**Cortical lipids in male PS19 tauopathy mice versus non-transgenic littermates (positive mode)**

PS19 mice express human tau carrying the P301S mutation, which aggregates and causes progressive neurodegeneration; here they are compared with non-transgenic mice at about 9.5 months. Both groups received only corn oil, the tamoxifen vehicle, so microglial DGAT1 and DGAT2 remain intact. Cortex lipids were measured with a targeted positive-mode panel.

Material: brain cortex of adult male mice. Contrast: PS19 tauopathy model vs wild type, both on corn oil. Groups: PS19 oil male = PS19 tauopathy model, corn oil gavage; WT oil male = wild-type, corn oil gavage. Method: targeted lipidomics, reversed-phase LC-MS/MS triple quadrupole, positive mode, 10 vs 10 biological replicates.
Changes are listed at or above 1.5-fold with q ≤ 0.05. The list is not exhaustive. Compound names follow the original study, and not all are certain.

Of 90 compounds tested, 1 was higher and 1 lower in “PS19 oil male” than in “WT oil male”.

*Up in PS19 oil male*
CE 22:6: 3-fold.

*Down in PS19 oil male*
MG 20:4: 1.5-fold.

Docosahexaenoyl cholesteryl ester (CE 22:6) is the largest change, fitting the build-up of cholesteryl esters in brain myeloid cells in tauopathy. MG 20:4, a monoacylglycerol that includes the endocannabinoid 2-arachidonoylglycerol, is lower. Whole cortex mixes many cell types, so shifts in cell composition with neurodegeneration may contribute.